# Exoc1 – Exocyst complex component 1, Mus musculus

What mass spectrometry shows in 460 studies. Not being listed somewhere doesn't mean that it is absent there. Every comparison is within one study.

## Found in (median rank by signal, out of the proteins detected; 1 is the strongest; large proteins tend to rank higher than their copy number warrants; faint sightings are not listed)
- primary neurons; #620 of 9200 (1 study)
- liver sinusoidal endothelial cells; #710 of 6500 (1 study)
- kidney glomerulus; #990 of 8800 (1 study)
- liver endothelial cells; #710 of 4100 (1 study)
- Th17 cells; #880 of 6000 (1 study)
- cortical neurons (Mus musculus with West Nile virus); #900 of 4800 (1 study)
- thalamus; #1300 of 8800 (1 study)
- B16 cells; #1100 of 5600 (1 study)
- late 1-cell embryo; #1100 of 5200 (2 studies, 830 to 1300)
- late 2-cell embryo; #1100 of 5200 (2 studies, 920 to 1200)
- E0771 cells; #1200 of 6000 (1 study)
- peritoneal mast cells; #1200 of 4700 (1 study)
- N9 microglia; #1400 of 6300 (1 study)
- bone marrow inflammatory monocytes; #1400 of 6700 (1 study)
- cortical astrocytes; #1400 of 6500 (1 study)
- MII oocytes; #1300 of 5200 (3 studies, 750 to 1500)
- glomeruli; #1800 of 9700 (1 study)
- NSC-34 cells; #1500 of 6300 (1 study)
- prefrontal cortex; #1500 of 5600 (4 studies, 650 to 1800)
- 4-cell embryo; #1200 of 3600 (2 studies, 1000 to 1400)
- mini-oocytes; #1600 of 6000 (1 study)
- B16-F10 cells; #1700 of 7400 (1 study)
- cortical neurons; #1500 of 5500 (7 studies, 960 to 3200)
- small intestine epithelium; #1400 of 4900 (1 study)
- midbrain; #1500 of 5100 (1 study)
- cultured hippocampal neurons; #1500 of 4400 (1 study)
- full-grown oocytes; #1200 of 3200 (2 studies, 980 to 1500)
- forebrain; #2000 of 7600 (1 study)
- subcutaneous adipose tissue; #2100 of 8700 (1 study)
- MH22a cells; #1900 of 6300 (1 study)
- visceral adipose tissue; #2200 of 8700 (1 study)
- pericytes; #1700 of 5000 (1 study)
- spinal cord macrophages; #2200 of 8400 (1 study)
- podocytes; #1800 of 5500 (2 studies, 1600 to 2100)
- hippocampal neurons; #2100 of 7300 (2 studies, 1700 to 2500)
- dentate gyrus; #1500 of 3800 (2 studies, 1500 to 1600)
- Hepa 1-6 cells; #2200 of 7800 (1 study)
- lymph node T cells; #2100 of 7000 (1 study)
- brain; #1900 of 5600 (37 studies, middle half 1200 to 2300)
- bone marrow-derived macrophages (Mus musculus with Mycobacterium avium); #1200 of 2100 (1 study)
- cortex; #1900 of 5400 (2 studies, 1600 to 2200)
- hypothalamus; #2000 of 6200 (6 studies, 1600 to 3500)
- lung fibroblasts; #2100 of 7100 (1 study)
- reticulocytes; #1100 of 2000 (1 study)
- hippocampus; #1700 of 4500 (36 studies, middle half 1400 to 2000)
- naive CD4+ T cells; #1700 of 4200 (2 studies, 1600 to 1700)
- frontal cortex; #1900 of 5400 (2 studies, 1800 to 2000)
- C2C12 cells; #2000 of 6100 (2 studies, 1600 to 2500)
- spinal cord; #1800 of 4600 (2 studies, 1000 to 2500)
- 2-cell embryo; #1200 of 2200 (1 study)
- striatum; #2000 of 5700 (7 studies, 1000 to 2400)
- iKras PDAC cells; #1900 of 5100 (1 study)
- activated CD4+ T cells; #1800 of 4600 (2 studies, 1600 to 2100)
- dorsal root ganglion; #2400 of 7900 (3 studies, 1600 to 3200)
- embryo head; #2300 of 7400 (1 study)
- cultured microglia; #2300 of 7000 (1 study)
- cerebral cortex; #1900 of 5000 (13 studies, middle half 1600 to 2200)
- thoracic aorta; #2400 of 7900 (1 study)
- Hoxb8-derived neutrophils; #1700 of 3900 (1 study)
- kidney medullary cells; #1800 of 4200 (1 study)
- glomerular endothelial cells; #1700 of 4000 (1 study)
- bone marrow-derived macrophages; #2200 of 6100 (9 studies, middle half 1900 to 2300)
- alveolar macrophages; #1800 of 4000 (1 study)
- glomerulus; #2200 of 6200 (4 studies, 1200 to 3600)
- LLC cells; #2100 of 5500 (1 study)
- preosteoclasts; #2100 of 5600 (1 study)
- cortico-hippocampal neurons; #1700 of 3800 (1 study)
- testis; #2300 of 6600 (6 studies, 440 to 2800)
- lung; #2300 of 6300 (13 studies, middle half 2100 to 3000)
- corpus callosum; #2100 of 5100 (2 studies, 1800 to 2400)
- Th2 cells; #2400 of 7200 (2 studies, 2300 to 2600)
- forebrain excitatory neurons; #2000 of 4700 (1 study)
- sciatic nerve; #2300 of 6400 (5 studies, 1500 to 3100)
- ML-1 cells; #2400 of 7000 (1 study)
- Hoxb8-derived macrophages; #1900 of 4300 (1 study)
- pancreatic cancer cells; #2500 of 7100 (1 study)
- lung neutrophils; #1900 of 4000 (2 studies, 1700 to 2100)
- 1-cell embryo; #1500 of 2500 (1 study)
- oocytes; #1800 of 3600 (4 studies, 1300 to 3300)
- intestinal epithelial cells; #2600 of 7300 (1 study)
- paw skin; #2500 of 6900 (2 studies, 2500 to 2600)
- peritoneal macrophages; #2500 of 6800 (1 study)
- nucleus accumbens; #2200 of 5400 (1 study)
- activated splenocytes; #2200 of 5000 (1 study)
- bone marrow neutrophils; #1900 of 4000 (3 studies, 1000 to 2800)
- gonadal white adipocytes; #2700 of 7600 (1 study)
- bEnd.3 cells; #2300 of 5300 (2 studies, 2000 to 2600)
- epididymal white adipose tissue; #2600 of 6700 (2 studies, 900 to 4300)
- colon epithelial cells; #2400 of 5800 (4 studies, 1800 to 2700)
- medial prefrontal cortex; #1600 of 2400 (1 study)
- MutuDC cells; #2600 of 6400 (1 study)
- hippocampal CA pyramidal cell layer; #2000 of 3800 (1 study)
- AML cells; #2400 of 5600 (1 study)
- pancreatic islets; #2700 of 7200 (4 studies, 1900 to 3400)
- natural killer cells; #2200 of 4600 (1 study)
- lens fiber cells; #1600 of 2300 (1 study)
- AML12 cells; #2500 of 5800 (2 studies, 2200 to 2800)
- gastric epithelial cells; #2200 of 4400 (1 study)
- peritoneal exudate cells; #2300 of 4700 (1 study)
- microglia; #2600 of 6100 (8 studies, middle half 2100 to 2800)
- immortalized bone marrow-derived macrophages; #2300 of 4800 (4 studies, 1600 to 3700)
- cerebellum; #2700 of 6300 (6 studies, 2200 to 3000)
- tenocytes; #2700 of 6200 (1 study)
- spinal cord stem cell cultures; #2400 of 4900 (1 study)
- embryo; #2500 of 5400 (2 studies, 1100 to 3900)
- blood progenitor cells; #3100 of 8300 (1 study)
- neocortex; #2500 of 5100 (1 study)
- LM3 cells; #2600 of 5800 (1 study)
- ventral tegmental area; #2000 of 3200 (1 study)
- NIH-3T3 cells; #2700 of 5800 (4 studies, 2600 to 3800)
- inhibitory forebrain neurons; #2200 of 3800 (1 study)
- colon; #3200 of 8200 (4 studies, 2400 to 4200)
- B cells; #2900 of 6800 (2 studies, 1900 to 3900)
- spleen; #3100 of 7800 (8 studies, middle half 2900 to 3400)
- macrophages; #2600 of 5500 (2 studies, 2400 to 2900)
- mesangial cells; #2100 of 3500 (1 study)
- fibroblasts; #2900 of 6400 (2 studies, 2800 to 2900)
- mast cells; #2900 of 6600 (1 study)
- IMG microglial cells; #3200 of 7700 (2 studies, 3100 to 3200)
- BV-2 cells; #2800 of 6200 (3 studies, 2100 to 3400)
- CD4+ T cells; #3000 of 7100 (7 studies, 1600 to 3900)
- kidney tubules; #2800 of 6100 (2 studies, 2700 to 2900)
- kidney; #2800 of 5800 (18 studies, middle half 2200 to 3000)
- CD8+ T cells; #3000 of 6800 (9 studies, middle half 1500 to 3600)
- diaphragm; #2900 of 6100 (1 study)
- heart left ventricle; #2600 of 5000 (3 studies, 1800 to 2900)
- pluripotent stem cells; #3100 of 7000 (1 study)
- aorta; #2500 of 4400 (3 studies, 1400 to 3300)
- synovial fluid cells; #2100 of 3100 (1 study)
- CLU177 cells; #2400 of 4100 (1 study)
- mIMCD-3 cells; #2700 of 5100 (2 studies, 2600 to 2700)
- nucleus pulposus; #2500 of 4300 (1 study)
- circle of Willis; #2400 of 4000 (1 study)
- brain endothelial cells; #2500 of 4300 (4 studies, 950 to 3200)
- lung tumor; #2800 of 5500 (1 study)
- activated B cells; #3400 of 7800 (2 studies, 3100 to 3600)
- cytotoxic T cells; #3100 of 6600 (5 studies, 2600 to 3900)
- embryonic fibroblasts; #3100 of 6400 (17 studies, middle half 2200 to 3200)
- bone marrow; #3300 of 7600 (2 studies, 3200 to 3500)
- BMA3.1A7 cells; #2800 of 5500 (1 study)
- intestine; #3300 of 7600 (3 studies, 2600 to 4200)
- blood myeloid cells; #3000 of 6000 (1 study)
- round spermatids; #3000 of 6100 (2 studies, 2300 to 3700)
- forearm bone; #3100 of 6400 (1 study)
- GT1-7 cells; #2300 of 3700 (1 study)
- femur; #3000 of 6200 (1 study)
- right ventricle; #2700 of 5100 (1 study)
- hematopoietic progenitor cells; #3200 of 6600 (1 study)
- cardiomyocytes; #3000 of 5800 (2 studies, 2400 to 3500)
- anterior presomitic mesoderm; #3400 of 7500 (1 study)
- MEF cells; #2800 of 5100 (1 study)
- pelvis; #3100 of 6100 (1 study)
- γδT17 cells; #3100 of 6100 (1 study)
- Neuro-2a cells; #3400 of 7200 (2 studies, 3000 to 3700)
- stomach; #3500 of 7700 (3 studies, 3000 to 3800)
- spermatogonia; #3100 of 5900 (2 studies, 2800 to 3300)
- pancreatic cancer organoids; #2900 of 5100 (1 study)
- small cell lung cancer cells; #3000 of 5700 (1 study)
- Hoxb8 progenitor cells; #2800 of 4800 (1 study)
- gonadal adipose tissue; #3200 of 6400 (1 study)
- hepatocytes; #3400 of 7100 (2 studies, 2300 to 4500)
- liver; #3100 of 5700 (43 studies, middle half 2300 to 3800)
- somites; #3500 of 7500 (1 study)
- pancreatic epithelial cells; #3000 of 5400 (1 study)
- embryonic stem cells; #3100 of 5700 (16 studies, middle half 2800 to 3800)
- dentate gyrus granule cell layer; #2500 of 3700 (1 study)
- CGR8 cells; #3200 of 6000 (1 study)
- Ba/F3 cells; #3000 of 5300 (2 studies, 2600 to 3500)
- cardiac outflow tract; #3300 of 6200 (1 study)
- left atrium; #3000 of 5300 (2 studies)
- Paneth cells; #2800 of 4600 (1 study)
- large intestine; #3600 of 7300 (1 study)
- brown adipose tissue; #2800 of 4700 (3 studies, 2500 to 2900)
- right atrium; #3100 of 5500 (2 studies, 2900 to 3300)
- subcutaneous white adipose tissue; #3300 of 6100 (3 studies, 3200 to 4400)
- spermatocytes; #3500 of 7000 (1 study)
- heart; #2900 of 4800 (9 studies, middle half 2700 to 3300)
- Paneth cells (Mus musculus with Salmonella enterica); #2900 of 4600 (1 study)
- lung adenocarcinoma cells; #3200 of 5500 (1 study)
- T cells; #3500 of 6800 (2 studies, 3300 to 3700)
- embryonic cerebral cortex; #3400 of 6200 (2 studies, 3100 to 3600)
- gastruloids; #3000 of 5000 (1 study)
- posterior presomitic mesoderm; #3700 of 7400 (1 study)
- soleus muscle; #3000 of 5000 (2 studies, 3000 to 3100)
- ovary; #3600 of 6900 (2 studies, 2400 to 4800)
- retina; #3700 of 7300 (3 studies, 2100 to 4600)
- T-cell blasts; #2800 of 4100 (1 study)
- intestinal crypts; #2800 of 4100 (1 study)
- skin fibroblasts; #3200 of 5400 (1 study)
- splenic red pulp macrophages; #3500 of 6400 (1 study)
- small intestine; #3400 of 6000 (2 studies, 2600 to 4200)
- J774A.1 cells; #3400 of 5900 (1 study)
- RAW264.7 cells; #3300 of 5500 (2 studies, 3200 to 3400)
- sperm; #2900 of 4200 (1 study)
- MIN6 cells; #4000 of 8300 (1 study)
- naive CD8+ T cells; #3000 of 4700 (2 studies, 2500 to 3600)
- pancreas; #3800 of 7400 (2 studies, 3700 to 3900)
- distal colon; #3400 of 6000 (1 study)
- cancer-associated fibroblasts; #3300 of 5500 (1 study)
- cortical GFP-negative cells; #3000 of 4700 (1 study)
- colon (Mus musculus with Citrobacter rodentium); #3100 of 4700 (1 study)
- left ventricle; #3100 of 4800 (2 studies, 3000 to 3200)
- colon epithelium (Mus musculus with Citrobacter rodentium); #3600 of 6300 (1 study)
- ileum; #3500 of 6100 (1 study)
- immortalized macrophages; #3200 of 4900 (1 study)
- neural retina; #3600 of 6200 (2 studies, 3100 to 4100)
- calvarial osteoblasts; #3200 of 4800 (1 study)
- marginal zone B cells; #3200 of 4900 (1 study)
- splenic marginal zone B cells; #3200 of 4900 (1 study)
- proximal colon; #3600 of 5900 (1 study)
- primary myoblasts; #3700 of 6000 (1 study)
- spinal cord neural stem cells; #3500 of 5400 (1 study)
- head; #3800 of 5800 (1 study)
- muscle stem cells; #4100 of 6900 (1 study)
- thymus; #4500 of 7900 (2 studies, 4100 to 4900)
- hepatoma cells; #4900 of 8600 (1 study)
- adipose tissue; #4200 of 6500 (1 study)

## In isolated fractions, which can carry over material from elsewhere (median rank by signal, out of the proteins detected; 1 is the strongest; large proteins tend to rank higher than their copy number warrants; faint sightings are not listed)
- cerebral cortex, synaptoneurosomes; #1000 of 8600 (1 study)
- brain, membranes; #760 of 4300 (2 studies, 760 to 770)
- lung, extracellular vesicles; #770 of 3600 (1 study)
- MH-S cells, extracellular vesicles; #940 of 4300 (1 study)
- cortical neuron neurites, neurites; #1000 of 4500 (1 study)
- dermal microvascular endothelial cells, extracellular vesicles; #920 of 3300 (1 study)
- hippocampus, synaptosomes; #1400 of 6400 (2 studies, 1200 to 1700)
- cerebral cortex, synaptosomes; #1500 of 6400 (2 studies, 1200 to 1800)
- brain microvessels, microvascular fragments; #1800 of 9100 (1 study)
- cortical neuron soma, soma; #1700 of 5800 (1 study)
- bone marrow, membranes; #2400 of 8900 (1 study)
- striatum, synaptosomes; #2300 of 7800 (1 study)

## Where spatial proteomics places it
- cytoplasm; liver

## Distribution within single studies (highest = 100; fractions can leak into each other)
- brain 100, kidney 80, liver 57
- MII oocytes 100, late 1-cell embryo 87, late 2-cell embryo 82, 4-cell embryo 70, down to blastocyst 29
- brain 100, lung 91, small intestine 69, kidney 66, down to heart 25
- dorsal root ganglion 100, sciatic nerve 59, dorsal spinal cord 56, paw skin 50
- hippocampus 100, frontal cortex 94, septum 87, striatum 77, down to cerebellum 48
- fractions of 4T1 cells: large extracellular vesicles 100, blebbisomes 88, 2800 g pellet 86, small extracellular vesicles 57, down to motile vesicles 28

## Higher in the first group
- day 4 neutrophils vs day 0 progenitors, control cells, in neutrophils differentiated from mouse Hoxb8 cells for 4 days vs mouse Hoxb8 cell-derived progenitors, before differentiation: 2.1-fold (n=3)
- ethanol vs untreated, in wild-type cells, in mouse kidney medullary (KM) cells: 1.7-fold (n=3)
- ethanol vs untreated, in Bbs4 knockout cells, in mouse kidney medullary (KM) cells: 1.8-fold (n=3)
- E15.5 vs E14, in neocortex lysate of CD-1 mice: 1.7-fold (n=3)
- postnatal day 15 vs day 10, in oocytes isolated from mouse ovaries: 2.4-fold (n=6)
- human aromatase overexpression (AROM+) vs wild type, in testis of 11-month-old male mice: 1.6-fold (n=3)

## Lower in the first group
- cycloheximide (12 h) vs untreated (12 h), in cultured early preimplantation embryos of mice: 1.6-fold (n=2)
- mTOR inhibitor (48 h) vs untreated, in mouse E14 embryonic stem cells: 1.7-fold (n=3)
- Slc33a1 knockout with empty vector vs Slc33a1 cDNA add-back, in Slc33a1 knockout KPK mouse lung cancer cells: 1.3-fold (n=3)
- APP NL-G-F knock-in vs wild type, 12 months old, in CD11b-positive microglia isolated from cerebrum of mice: 1.8-fold (n=3)
- 4F mini-oocytes (day 21) vs in vivo fully grown oocytes, in oocyte-like cells (mini-oocytes) induced in culture from mouse embryonic stem cells vs fully grown oocytes collected from ovaries of mice: 1.9-fold (n=3)
- 8F mini-oocytes (day 21) vs in vivo fully grown oocytes, in oocyte-like cells (mini-oocytes) induced in culture from mouse embryonic stem cells vs fully grown oocytes collected from ovaries of mice: 1.7-fold (n=3)

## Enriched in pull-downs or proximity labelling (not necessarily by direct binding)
- Advillin-Cre TurboID vs Cre-negative control, both given biotin water, in streptavidin pull-downs from L3-L5 dorsal root ganglia of adult mice fed biotin water: quantified only in TurboID neurons (n=8)
- PROX1 pull-down vs IgG control, in chromatin immunoprecipitates from formaldehyde-crosslinked liver of C57BL/6N mice: quantified only in PROX1 (n=4)

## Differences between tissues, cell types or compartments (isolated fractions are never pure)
- MoVes vs small EVs, in extracellular vesicles from mouse 4T1 breast cancer cells: 1.8-fold lower (n=3)
- MoVes vs large EVs, in extracellular vesicles from mouse 4T1 breast cancer cells: 4-fold lower (n=3)
- cerebellum vs frontal cortex, in Mus musculus: 2-fold lower (n=8)
- dorsal spinal cord vs dorsal root ganglia, in Mus musculus: 1.8-fold lower (n=6)
- kidney vs brain, in Mus musculus: 1.4-fold lower (n=2)
- kidney vs liver, ZT10, in Mus musculus nuclear extract: 1.8-fold higher (n=3)
- liver vs brain, in Mus musculus: 1.7-fold lower (n=2)
- liver vs brain, in Mus musculus: 1.6-fold lower (n=2)
- mesangial cells vs endothelial cells, in Mus musculus: 1.9-fold lower (n=5)
- podocytes vs endothelial cells, in Mus musculus: 1.6-fold lower (n=5)
- exosomes vs parental cell lysate, in Mus musculus T-cell blasts: 3.5-fold higher (n=3)
- TIS vs parental cell lysate, in Mus musculus T-cell blasts: 4.1-fold higher (n=3)
- exosomes vs parental cell lysate, in Mus musculus T-cell blasts: 2.7-fold higher (n=3)

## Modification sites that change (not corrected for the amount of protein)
- S470 phosphorylation (Q8R3S6): dexamethasone vs untreated, both unstimulated, in mouse 3T3-L1 adipocytes differentiated in culture: 1.6-fold lower (n=4)
- S470 phosphorylation (Q8R3S6): Ybx1 shRNA knockdown vs non-targeting shRNA, in mouse Ba/F3 pro-B cells expressing JAK2 V617F: 1.5-fold higher (n=4)
- S470 phosphorylation (Q8R3S6): high KCl (56 mM, 5 min) vs low KCl (5.6 mM, 5 min), in cultured hippocampal neurons from mouse embryos (DIV21): 1.3-fold lower (n=4)
- S470 phosphorylation (Q8R3S6): day 3 vs day 1 after plating, Erk1 R84H, in mouse NIH3T3 cell clones stably expressing human Erk1: 5.6-fold lower (n=3)
- S470+S473 phosphorylation (Q8R3S6): TrkC D240A;D242A knock-in vs wild type, in cortex of 4-6 week-old mice: 1.4-fold higher (n=4)
- S470+S473 phosphorylation (Q8R3S6): TrkC D240A;D242A knock-in vs wild type, in hippocampus of 4-week-old mice: 1.5-fold higher (n=4)
- S473 phosphorylation (Q8R3S6): 72 h of epiblast-like cell induction vs untreated, in mouse embryonic stem cells (E14TG2a) differentiated towards epiblast-like cells: 2.8-fold lower (n=4)
- S473 phosphorylation (Q8R3S6): high KCl (56 mM, 5 min) vs low KCl (5.6 mM, 5 min), in cultured hippocampal neurons from mouse embryos (DIV21): 1.3-fold lower (n=4)
- S473 phosphorylation (Q8R3S6): TrkC D240A;D242A knock-in vs wild type, in hippocampus of 4-week-old mice: 1.5-fold higher (n=4)
- S548 phosphorylation (Q8R3S6): human ULK1 re-expression vs vector control, both starved in HBSS, in ULK1/ULK2 double knockout mouse embryonic fibroblasts: 5.1-fold higher (n=5)